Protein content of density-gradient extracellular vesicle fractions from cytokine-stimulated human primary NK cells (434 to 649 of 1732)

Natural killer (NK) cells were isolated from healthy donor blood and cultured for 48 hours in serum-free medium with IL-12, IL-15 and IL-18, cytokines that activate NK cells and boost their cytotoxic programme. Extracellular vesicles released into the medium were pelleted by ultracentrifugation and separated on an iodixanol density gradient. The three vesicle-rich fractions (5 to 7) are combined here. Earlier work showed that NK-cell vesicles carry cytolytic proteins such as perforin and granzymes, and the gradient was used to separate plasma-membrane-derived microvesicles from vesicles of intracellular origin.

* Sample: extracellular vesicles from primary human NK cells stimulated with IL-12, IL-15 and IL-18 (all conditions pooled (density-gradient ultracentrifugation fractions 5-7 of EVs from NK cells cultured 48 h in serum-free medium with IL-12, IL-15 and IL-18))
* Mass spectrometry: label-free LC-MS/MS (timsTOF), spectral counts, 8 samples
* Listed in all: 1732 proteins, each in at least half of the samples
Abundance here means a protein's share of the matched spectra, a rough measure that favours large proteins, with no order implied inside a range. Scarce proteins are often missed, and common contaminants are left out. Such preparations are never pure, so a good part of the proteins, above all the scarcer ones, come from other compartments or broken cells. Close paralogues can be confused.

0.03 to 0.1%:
{"gene": "ABI3", "name": "ABI gene family member 3", "known location": "cytoplasm"}
{"gene": "ABI3BP", "name": "Target of Nesh-SH3", "known location": "secreted"}
{"gene": "ACAA2", "name": "3-ketoacyl-CoA thiolase, mitochondrial", "known location": "mitochondrion"}
{"gene": "ACOT7", "name": "Cytosolic acyl coenzyme A thioester hydrolase", "known location": "cytoplasm and cytosol"}
{"gene": "ACSL4", "name": "Long-chain-fatty-acid--CoA ligase 4", "known location": "mitochondrion and peroxisome"}
{"gene": "ACTBL2", "name": "Beta-actin-like protein 2", "known location": "cytoplasm and cytoskeleton"}
{"gene": "ACTL6A", "name": "Actin-like protein 6A", "known location": "nucleus"}
{"gene": "ADA", "name": "Adenosine deaminase", "known location": "cell membrane and cell junction"}
{"gene": "ADAM10", "name": "Disintegrin and metalloproteinase domain-containing protein 10", "known location": "cell membrane and Golgi"}
{"gene": "ADSL", "name": "Adenylosuccinate lyase", "known location": ""}
{"gene": "AIMP2", "name": "Aminoacyl tRNA synthase complex-interacting multifunctional protein 2", "known location": "cytoplasm and cytosol"}
{"gene": "ALCAM", "name": "CD166 antigen", "known location": "cell membrane and cell projection"}
{"gene": "ANXA4", "name": "Annexin A4", "known location": "zymogen granule membrane"}
{"gene": "AOC3", "name": "Amine oxidase [copper-containing] 3", "known location": "cell membrane"}
{"gene": "APMAP", "name": "Adipocyte plasma membrane-associated protein", "known location": "membrane"}
{"gene": "APOBEC3G", "name": "DNA dC->dU-editing enzyme APOBEC-3G", "known location": "cytoplasm and nucleus"}
{"gene": "APOD", "name": "Apolipoprotein D", "known location": "secreted"}
{"gene": "ARF6", "name": "ADP-ribosylation factor 6", "known location": "cytoplasm and cytosol"}
{"gene": "ARHGAP45", "name": "Rho GTPase-activating protein 45", "known location": "cytoplasm and cell projection"}
{"gene": "ARHGEF2", "name": "Rho guanine nucleotide exchange factor 2", "known location": "cytoplasm and cytoskeleton"}
{"gene": "ARHGEF6", "name": "Rho guanine nucleotide exchange factor 6", "known location": "cell projection and lamellipodium"}
{"gene": "ARPC4", "name": "Actin-related protein 2/3 complex subunit 4", "known location": "cytoplasm and cytoskeleton"}
{"gene": "ATP1B3", "name": "Sodium/potassium-transporting ATPase subunit beta-3", "known location": "apical cell membrane and basolateral cell membrane"}
{"gene": "ATP5F1A", "name": "ATP synthase F(1) complex subunit alpha, mitochondrial", "known location": "mitochondrion and cell membrane"}
{"gene": "ATP6V1A", "name": "V-type proton ATPase catalytic subunit A", "known location": "cytoplasm and cytosol"}
{"gene": "ATP6V1B2", "name": "V-type proton ATPase subunit B, brain isoform", "known location": "apical cell membrane and melanosome"}
{"gene": "BAG6", "name": "Large proline-rich protein BAG6", "known location": "cytoplasm and cytosol"}
{"gene": "CAMK2D", "name": "Calcium/calmodulin-dependent protein kinase type II subunit delta", "known location": "cell membrane and sarcolemma"}
{"gene": "CAPN1", "name": "Calpain-1 catalytic subunit", "known location": "cytoplasm and cell membrane"}
{"gene": "CD81", "name": "CD81 antigen", "known location": "cell membrane and basolateral cell membrane"}
{"gene": "CDC37", "name": "Hsp90 co-chaperone Cdc37", "known location": "cytoplasm"}
{"gene": "CDH1", "name": "Cadherin-1", "known location": "cell junction and adherens junction"}
{"gene": "CELF2", "name": "CUGBP Elav-like family member 2", "known location": "nucleus and cytoplasm"}
{"gene": "CIB1", "name": "Calcium and integrin-binding protein 1", "known location": "membrane and cell membrane"}
{"gene": "CKM", "name": "Creatine kinase M-type", "known location": "cytoplasm"}
{"gene": "CNP", "name": "2',3'-cyclic-nucleotide 3'-phosphodiesterase", "known location": "membrane and melanosome"}
{"gene": "COMT", "name": "Catechol O-methyltransferase", "known location": "cytoplasm and cell membrane"}
{"gene": "CPB2", "name": "Carboxypeptidase B2", "known location": "secreted"}
{"gene": "CPN1", "name": "Carboxypeptidase N catalytic chain", "known location": "secreted and extracellular space"}
{"gene": "CSDE1", "name": "Cold shock domain-containing protein E1", "known location": "cytoplasm and stress granule"}
{"gene": "CSK", "name": "Tyrosine-protein kinase CSK", "known location": "cytoplasm and cell membrane"}
{"gene": "CTSC", "name": "Dipeptidyl peptidase 1", "known location": "lysosome"}
{"gene": "CTSW", "name": "Cathepsin W", "known location": "endoplasmic reticulum"}
{"gene": "DBNL", "name": "Drebrin-like protein", "known location": "cytoplasm and cytoskeleton"}
{"gene": "DDX19A/DDX19B", "name": "ATP-dependent RNA helicase DDX19A", "known location": "cytoplasm and nucleus"}
{"gene": "DHX36", "name": "ATP-dependent DNA/RNA helicase DHX36", "known location": "nucleus and cytoplasm"}
{"gene": "DIP2B", "name": "Disco-interacting protein 2 homolog B", "known location": "cell projection and dendrite"}
{"gene": "DIS3", "name": "Exosome complex exonuclease RRP44", "known location": "cytoplasm and nucleus"}
{"gene": "DNAJA1", "name": "DnaJ homolog subfamily A member 1", "known location": "membrane and cytoplasm"}
{"gene": "DNAJB11", "name": "DnaJ homolog subfamily B member 11", "known location": "endoplasmic reticulum"}
{"gene": "DNM1L", "name": "Dynamin-1-like protein", "known location": "cytoplasm and cytosol"}
{"gene": "DOCK11", "name": "Dedicator of cytokinesis protein 11", "known location": ""}
{"gene": "ECPAS", "name": "Proteasome adapter and scaffold protein ECM29", "known location": "endoplasmic reticulum and endosome"}
{"gene": "EGFR", "name": "Epidermal growth factor receptor", "known location": "cell membrane and endoplasmic reticulum"}
{"gene": "EIF3E", "name": "Eukaryotic translation initiation factor 3 subunit E", "known location": "cytoplasm and nucleus"}
{"gene": "EIF3I", "name": "Eukaryotic translation initiation factor 3 subunit I", "known location": "cytoplasm"}
{"gene": "EIF3K", "name": "Eukaryotic translation initiation factor 3 subunit K", "known location": "nucleus and cytoplasm"}
{"gene": "EIF3M", "name": "Eukaryotic translation initiation factor 3 subunit M", "known location": "cytoplasm"}
{"gene": "EIF5B", "name": "Eukaryotic translation initiation factor 5B", "known location": "cytoplasm"}
{"gene": "EIF6", "name": "Eukaryotic translation initiation factor 6", "known location": "cytoplasm and nucleus"}
{"gene": "ENG", "name": "Endoglin", "known location": "cell membrane"}
{"gene": "ENPEP", "name": "Glutamyl aminopeptidase", "known location": "cell membrane"}
{"gene": "ENTPD1", "name": "Ectonucleoside triphosphate diphosphohydrolase 1", "known location": "membrane and caveola"}
{"gene": "ERO1A", "name": "ERO1-like protein alpha", "known location": "endoplasmic reticulum and Golgi"}
{"gene": "EZR", "name": "Ezrin", "known location": "apical cell membrane and cell projection"}
{"gene": "FAH", "name": "Fumarylacetoacetase", "known location": ""}
{"gene": "FAM3C", "name": "Protein FAM3C", "known location": "secreted and cytoplasmic vesicle"}
{"gene": "FEN1", "name": "Flap endonuclease 1", "known location": "nucleus and nucleolus"}
{"gene": "FLOT2", "name": "Flotillin-2", "known location": "cell membrane and membrane"}
{"gene": "FRYL", "name": "Protein furry homolog-like", "known location": ""}
{"gene": "GAK", "name": "Cyclin-G-associated kinase", "known location": "cytoplasm and perinuclear region"}
{"gene": "GGT1", "name": "Glutathione hydrolase 1 proenzyme", "known location": "cell membrane"}
{"gene": "GIMAP5", "name": "GTPase IMAP family member 5", "known location": "lysosome and endosome"}
{"gene": "GLG1", "name": "Golgi apparatus protein 1", "known location": "Golgi and cytoplasm"}
{"gene": "GLIPR2", "name": "Golgi-associated plant pathogenesis-related protein 1", "known location": "Golgi"}
{"gene": "GMPPA", "name": "Mannose-1-phosphate guanylyltransferase regulatory subunit alpha", "known location": "cytoplasm"}
{"gene": "GNA13", "name": "Guanine nucleotide-binding protein subunit alpha-13", "known location": "cell membrane and melanosome"}
{"gene": "GNAQ", "name": "Guanine nucleotide-binding protein G(q) subunit alpha", "known location": "cell membrane and Golgi"}
{"gene": "GSDMD", "name": "Gasdermin-D", "known location": "cytoplasm and cytosol"}
{"gene": "HCFC1", "name": "Host cell factor 1", "known location": "cytoplasm and nucleus"}
{"gene": "HLA-A", "name": "HLA class I histocompatibility antigen, A alpha chain", "known location": "cell membrane and endoplasmic reticulum"}
{"gene": "HNRNPA3", "name": "Heterogeneous nuclear ribonucleoprotein A3", "known location": "nucleus"}
{"gene": "HNRNPC", "name": "Heterogeneous nuclear ribonucleoproteins C1/C2", "known location": "nucleus"}
{"gene": "HNRNPD", "name": "Heterogeneous nuclear ribonucleoprotein D0", "known location": "nucleus and cytoplasm"}
{"gene": "HNRNPUL1", "name": "Heterogeneous nuclear ribonucleoprotein U-like protein 1", "known location": "nucleus"}
{"gene": "IL16", "name": "Pro-interleukin-16", "known location": "secreted and cytoplasm"}
{"gene": "INPP4A", "name": "Inositol polyphosphate-4-phosphatase type I A", "known location": "early endosome membrane and recycling endosome membrane"}
{"gene": "KARS1", "name": "Lysine--tRNA ligase", "known location": "cytoplasm and cytosol"}
{"gene": "KCNAB2", "name": "Voltage-gated potassium channel subunit beta-2", "known location": "cytoplasm and membrane"}
{"gene": "KIT", "name": "Mast/stem cell growth factor receptor Kit", "known location": "cell membrane and cytoplasm"}
{"gene": "KLKB1", "name": "Plasma kallikrein", "known location": "secreted"}
{"gene": "LASP1", "name": "LIM and SH3 domain protein 1", "known location": "cytoplasm and cell cortex"}
{"gene": "LCP2", "name": "Lymphocyte cytosolic protein 2", "known location": "cytoplasm"}
{"gene": "LGALS1", "name": "Galectin-1", "known location": "secreted and extracellular space"}
{"gene": "LMNB1", "name": "Lamin-B1", "known location": "nucleus"}
{"gene": "LRRC47", "name": "Leucine-rich repeat-containing protein 47", "known location": ""}
{"gene": "MAPK3", "name": "Mitogen-activated protein kinase 3", "known location": "cytoplasm and nucleus"}
{"gene": "MDH2", "name": "Malate dehydrogenase, mitochondrial", "known location": "mitochondrion"}
{"gene": "MRC2", "name": "C-type mannose receptor 2", "known location": "membrane"}
{"gene": "MTA2", "name": "Metastasis-associated protein MTA2", "known location": "nucleus"}
{"gene": "MYO18A", "name": "Unconventional myosin-XVIIIa", "known location": "Golgi and cytoplasm"}
{"gene": "NAPA", "name": "Alpha-soluble NSF attachment protein", "known location": "cell membrane"}
{"gene": "NCAM1", "name": "Neural cell adhesion molecule 1", "known location": "cell membrane and secreted"}
{"gene": "NCAPD2", "name": "Condensin complex subunit 1", "known location": "nucleus and cytoplasm"}
{"gene": "NCL", "name": "Nucleolin", "known location": "nucleus and nucleolus"}
{"gene": "NHERF1", "name": "Na(+)/H(+) exchange regulatory cofactor NHE-RF1", "known location": "cytoplasm and apical cell membrane"}
{"gene": "NIBAN2", "name": "Protein Niban 2", "known location": "cytoplasm and cytosol"}
{"gene": "NIT2", "name": "Omega-amidase NIT2", "known location": "cytoplasm"}
{"gene": "NOP56", "name": "Nucleolar protein 56", "known location": "nucleus and nucleolus"}
{"gene": "OGT", "name": "UDP-N-acetylglucosamine--peptide N-acetylglucosaminyltransferase 110 kDa subunit", "known location": "nucleus and cytoplasm"}
{"gene": "OSTF1", "name": "Osteoclast-stimulating factor 1", "known location": "cytoplasm"}
{"gene": "P0DN76", "name": "", "known location": ""}
{"gene": "PCBP2", "name": "Poly(rC)-binding protein 2", "known location": "nucleus and cytoplasm"}
{"gene": "PCNA", "name": "Proliferating cell nuclear antigen", "known location": "nucleus"}
{"gene": "PDIA6", "name": "Protein disulfide-isomerase A6", "known location": "endoplasmic reticulum and cell membrane"}
{"gene": "PGM1", "name": "Phosphoglucomutase-1", "known location": "cytoplasm"}
{"gene": "PHB1", "name": "Prohibitin 1", "known location": "mitochondrion and nucleus"}
{"gene": "PIK3CD", "name": "Phosphatidylinositol 4,5-bisphosphate 3-kinase catalytic subunit delta isoform", "known location": "cytoplasm"}
{"gene": "PIK3R1", "name": "Phosphatidylinositol 3-kinase regulatory subunit alpha", "known location": ""}
{"gene": "PLEK", "name": "Pleckstrin", "known location": ""}
{"gene": "PLXDC2", "name": "Plexin domain-containing protein 2", "known location": "membrane"}
{"gene": "POLR2A", "name": "DNA-directed RNA polymerase II subunit RPB1", "known location": "nucleus and cytoplasm"}
{"gene": "PPP1CB", "name": "Serine/threonine-protein phosphatase PP1-beta catalytic subunit", "known location": "cytoplasm and nucleus"}
{"gene": "PPP2R2A", "name": "Serine/threonine-protein phosphatase 2A 55 kDa regulatory subunit B alpha isoform", "known location": ""}
{"gene": "PPP6C", "name": "Serine/threonine-protein phosphatase 6 catalytic subunit", "known location": "mitochondrion and cytoplasm"}
{"gene": "PPP6R1", "name": "Serine/threonine-protein phosphatase 6 regulatory subunit 1", "known location": "cytoplasm"}
{"gene": "PRDX5", "name": "Peroxiredoxin-5, mitochondrial", "known location": "mitochondrion and cytoplasm"}
{"gene": "PREX1", "name": "Phosphatidylinositol 3,4,5-trisphosphate-dependent Rac exchanger 1 protein", "known location": "cytoplasm and cytosol"}
{"gene": "PRF1", "name": "Perforin-1", "known location": "cytolytic granule and secreted"}
{"gene": "PRKCB", "name": "Protein kinase C beta type", "known location": "cytoplasm and nucleus"}
{"gene": "PRPS2", "name": "Ribose-phosphate pyrophosphokinase 2", "known location": ""}
{"gene": "PRPSAP2", "name": "Phosphoribosyl pyrophosphate synthase-associated protein 2", "known location": ""}
{"gene": "PSD4", "name": "PH and SEC7 domain-containing protein 4", "known location": "cell membrane and cell projection"}
{"gene": "PSMA5", "name": "Proteasome subunit alpha type-5", "known location": "cytoplasm and nucleus"}
{"gene": "PSMA7", "name": "Proteasome subunit alpha type-7", "known location": "cytoplasm and nucleus"}
{"gene": "PSMD12", "name": "26S proteasome non-ATPase regulatory subunit 12", "known location": ""}
{"gene": "PSMD14", "name": "26S proteasome non-ATPase regulatory subunit 14", "known location": ""}
{"gene": "PSMD5", "name": "26S proteasome non-ATPase regulatory subunit 5", "known location": ""}
{"gene": "PSMD6", "name": "26S proteasome non-ATPase regulatory subunit 6", "known location": ""}
{"gene": "PSME2", "name": "Proteasome activator complex subunit 2", "known location": ""}
{"gene": "PSME4", "name": "Proteasome activator complex subunit 4", "known location": "cytoplasm and cytosol"}
{"gene": "PTPN1", "name": "Tyrosine-protein phosphatase non-receptor type 1", "known location": "endoplasmic reticulum"}
{"gene": "RAB11B", "name": "Ras-related protein Rab-11B", "known location": "recycling endosome membrane and cytoplasmic vesicle"}
{"gene": "RAB8A", "name": "Ras-related protein Rab-8A", "known location": "cell membrane and Golgi"}
{"gene": "RANBP1", "name": "Ran-specific GTPase-activating protein", "known location": ""}
{"gene": "RAP2C", "name": "Ras-related protein Rap-2c", "known location": "cytoplasm and recycling endosome membrane"}
{"gene": "RBBP4", "name": "Histone-binding protein RBBP4", "known location": "nucleus and chromosome"}
{"gene": "RCC2", "name": "Protein RCC2", "known location": "nucleus and nucleolus"}
{"gene": "ROCK1", "name": "Rho-associated protein kinase 1", "known location": "cytoplasm and cytoskeleton"}
{"gene": "RPA2", "name": "Replication protein A 32 kDa subunit", "known location": "nucleus and pml body"}
{"gene": "RPL10A", "name": "Large ribosomal subunit protein uL1", "known location": "cytoplasm"}
{"gene": "RPL13", "name": "Large ribosomal subunit protein eL13", "known location": "cytoplasm"}
{"gene": "RPL14", "name": "Large ribosomal subunit protein eL14", "known location": "cytoplasm"}
{"gene": "RPL17", "name": "Large ribosomal subunit protein uL22", "known location": "cytoplasm"}
{"gene": "RPL18", "name": "Large ribosomal subunit protein eL18", "known location": "cytoplasm and cytosol"}
{"gene": "RPL27A", "name": "Large ribosomal subunit protein uL15", "known location": "cytoplasm"}
{"gene": "RPL5", "name": "Large ribosomal subunit protein uL18", "known location": "cytoplasm and nucleus"}
{"gene": "RPL8", "name": "Large ribosomal subunit protein uL2", "known location": "cytoplasm"}
{"gene": "RPN1", "name": "Dolichyl-diphosphooligosaccharide--protein glycosyltransferase subunit 1", "known location": "endoplasmic reticulum and melanosome"}
{"gene": "RPS11", "name": "Small ribosomal subunit protein uS17", "known location": "cytoplasm and nucleus"}
{"gene": "RPS13", "name": "Small ribosomal subunit protein uS15", "known location": "cytoplasm and nucleus"}
{"gene": "RPS16", "name": "Small ribosomal subunit protein uS9", "known location": "cytoplasm and nucleus"}
{"gene": "RPS18", "name": "Small ribosomal subunit protein uS13", "known location": "cytoplasm"}
{"gene": "RPS26", "name": "Small ribosomal subunit protein eS26", "known location": "cytoplasm and cytosol"}
{"gene": "RPS6KA3", "name": "Ribosomal protein S6 kinase alpha-3", "known location": "nucleus and cytoplasm"}
{"gene": "RPS7", "name": "Small ribosomal subunit protein eS7", "known location": "cytoplasm and cytoskeleton"}
{"gene": "RPS9", "name": "Small ribosomal subunit protein uS4", "known location": "cytoplasm and nucleus"}
{"gene": "S100A11", "name": "Protein S100-A11", "known location": "cytoplasm and nucleus"}
{"gene": "SACM1L", "name": "Phosphatidylinositol-3-phosphatase SAC1", "known location": "endoplasmic reticulum and Golgi"}
{"gene": "SAR1A", "name": "Small COPII coat GTPase SAR1A", "known location": "endoplasmic reticulum and Golgi"}
{"gene": "SCAMP3", "name": "Secretory carrier-associated membrane protein 3", "known location": "membrane"}
{"gene": "SEC24C", "name": "Protein transport protein Sec24C", "known location": "cytoplasmic vesicle and copii-coated vesicle membrane"}
{"gene": "SEC31A", "name": "Protein transport protein Sec31A", "known location": "cytoplasm and cytoplasmic vesicle"}
{"gene": "SERPINF1", "name": "Pigment epithelium-derived factor", "known location": "secreted and melanosome"}
{"gene": "SF3B3", "name": "Splicing factor 3B subunit 3", "known location": "nucleus"}
{"gene": "SFPQ", "name": "Splicing factor, proline- and glutamine-rich", "known location": "nucleus and cytoplasm"}
{"gene": "SLAMF7", "name": "SLAM family member 7", "known location": "membrane"}
{"gene": "SLC2A3", "name": "Solute carrier family 2, facilitated glucose transporter member 3", "known location": "cell membrane and perikaryon"}
{"gene": "SMARCA5", "name": "SWI/SNF-related matrix-associated actin-dependent regulator of chromatin subfamily A member 5", "known location": "nucleus and chromosome"}
{"gene": "SMC3", "name": "Structural maintenance of chromosomes protein 3", "known location": "nucleus and chromosome"}
{"gene": "SMC4", "name": "Structural maintenance of chromosomes protein 4", "known location": "nucleus and cytoplasm"}
{"gene": "SNRNP40", "name": "U5 small nuclear ribonucleoprotein 40 kDa protein", "known location": "nucleus"}
{"gene": "SNRPA1", "name": "U2 small nuclear ribonucleoprotein A'", "known location": "nucleus"}
{"gene": "SRP72", "name": "Signal recognition particle subunit SRP72", "known location": "cytoplasm and endoplasmic reticulum"}
{"gene": "SRSF1", "name": "Serine/arginine-rich splicing factor 1", "known location": "cytoplasm and nucleus"}
{"gene": "SRSF3", "name": "Serine/arginine-rich splicing factor 3", "known location": "nucleus and cytoplasm"}
{"gene": "SSRP1", "name": "FACT complex subunit SSRP1", "known location": "nucleus and nucleolus"}
{"gene": "STAT5A", "name": "Signal transducer and activator of transcription 5A", "known location": "cytoplasm and nucleus"}
{"gene": "STIP1", "name": "Stress-induced-phosphoprotein 1", "known location": "cytoplasm and nucleus"}
{"gene": "STK26", "name": "Serine/threonine-protein kinase 26", "known location": "cytoplasm and Golgi"}
{"gene": "STK4", "name": "Serine/threonine-protein kinase 4", "known location": "cytoplasm and nucleus"}
{"gene": "STXBP3", "name": "Syntaxin-binding protein 3", "known location": "cytoplasm and cytosol"}
{"gene": "SURF4", "name": "Surfeit locus protein 4", "known location": "endoplasmic reticulum and Golgi"}
{"gene": "TALDO1", "name": "Transaldolase", "known location": "nucleus and cytoplasm"}
{"gene": "TES", "name": "Testin", "known location": "cytoplasm and cell junction"}
{"gene": "TNFAIP8", "name": "Tumor necrosis factor alpha-induced protein 8", "known location": "cytoplasm"}
{"gene": "TOMM70", "name": "Mitochondrial import receptor subunit TOM70", "known location": "mitochondrion"}
{"gene": "TRPV2", "name": "Transient receptor potential cation channel subfamily V member 2", "known location": "cell membrane and cytoplasm"}
{"gene": "TSG101", "name": "Tumor susceptibility gene 101 protein", "known location": "cytoplasm and early endosome membrane"}
{"gene": "TUBA1C", "name": "Tubulin alpha-1C chain", "known location": "cytoplasm and cytoskeleton"}
{"gene": "TUBA4A", "name": "Tubulin alpha-4A chain", "known location": "cytoplasm and cytoskeleton"}
{"gene": "TUBGCP2", "name": "Gamma-tubulin complex component 2", "known location": "cytoplasm and cytoskeleton"}
{"gene": "TUFM", "name": "Elongation factor Tu, mitochondrial", "known location": "mitochondrion"}
{"gene": "UBA6", "name": "Ubiquitin-like modifier-activating enzyme 6", "known location": ""}
{"gene": "UGGT1", "name": "UDP-glucose:glycoprotein glucosyltransferase 1", "known location": "endoplasmic reticulum"}
{"gene": "UNC13D", "name": "Protein unc-13 homolog D", "known location": "cytoplasm and membrane"}
{"gene": "VAV1", "name": "Proto-oncogene vav", "known location": ""}
{"gene": "VDAC1", "name": "Non-selective voltage-gated ion channel VDAC1", "known location": "mitochondrion and cell membrane"}
{"gene": "VPS35", "name": "Vacuolar protein sorting-associated protein 35", "known location": "cytoplasm and membrane"}
{"gene": "VPS4B", "name": "Vacuolar protein sorting-associated protein 4B", "known location": "late endosome membrane"}
{"gene": "VRK1", "name": "Serine/threonine-protein kinase VRK1", "known location": "nucleus and cytoplasm"}
{"gene": "WASF2", "name": "Actin-binding protein WASF2", "known location": "cytoplasm and cytoskeleton"}
{"gene": "XPO5", "name": "Exportin-5", "known location": "nucleus and cytoplasm"}
{"gene": "YBX1", "name": "Y-box-binding protein 1", "known location": "cytoplasm and nucleus"}
{"gene": "ZAP70", "name": "Tyrosine-protein kinase ZAP-70", "known location": "cytoplasm and cell membrane"}
{"gene": "ZW10", "name": "Centromere/kinetochore protein zw10 homolog", "known location": "cytoplasm and endoplasmic reticulum"}